GAE6 (UDP-glucuronate 4-epimerase 6), Arabidopsis thaliana [Q9LIS3]

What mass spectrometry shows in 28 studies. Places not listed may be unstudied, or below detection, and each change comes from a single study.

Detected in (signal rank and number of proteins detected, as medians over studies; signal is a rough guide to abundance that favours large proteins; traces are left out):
leaf  rank 1700 of 3200 (4 studies, 1500 to 2000)
whole plant  rank 2500 of 5400 (4 studies, 1700 to 4300)
rosette  rank 2300 of 4600 (2 studies, 2200 to 2400)
leaf epidermis  rank 2300 of 3700 (1 study)
seedling  rank 2500 of 4300 (7 studies, 1500 to 3100)
leaf epidermis (Arabidopsis thaliana with Fusarium graminearum)  rank 2300 of 3600 (1 study)
root  rank 3200 of 6600 (5 studies, 1800 to 4100)
shoot  rank 2700 of 4400 (5 studies, 2200 to 3500)

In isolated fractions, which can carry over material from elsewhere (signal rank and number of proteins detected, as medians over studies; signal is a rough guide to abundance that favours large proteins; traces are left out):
root, plasma membrane  rank 900 of 4800 (1 study)
cultured cells, clathrin-coated vesicles  rank 1000 of 3400 (1 study)

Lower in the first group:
leaves of 28-day-old Arabidopsis thaliana plants | pNHP1 line vs wild type | 2.5x (n=3)
leaves of 28-day-old Arabidopsis thaliana plants | pNHP2 line vs wild type | 2.5x (n=3)
15-day-old Arabidopsis thaliana Col-0 seedlings grown on MS agar with 1% sucrose | cycloheximide (24 h) vs no cycloheximide (24 h), wild type | 5.2x (n=5)
whole Arabidopsis thaliana plants | var1-1 mutant vs wild type, under cold stress at 12 °C | 4.7x (n=3)
Arabidopsis thaliana Col-0 plants | carbon starvation vs control with carbon | quantified only in control (n=4)
Arabidopsis thaliana plants | nitrogen starvation vs control with nitrogen, in atg7 knockout | 1.6x (n=4)

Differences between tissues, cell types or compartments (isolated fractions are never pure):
Arabidopsis thaliana | purified trichomes vs trichome-depleted leaf | quantified only in Purified trichomes (n=4)

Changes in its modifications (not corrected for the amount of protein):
K14 ubiquitination (K-ε-GG) (Q9LIS3): 10-day-old Arabidopsis thaliana seedlings | dexamethasone (10 µM, 6 h, VND7 induction) vs mock, in VND7-VP16-GR line | 5.6x lower (n=4)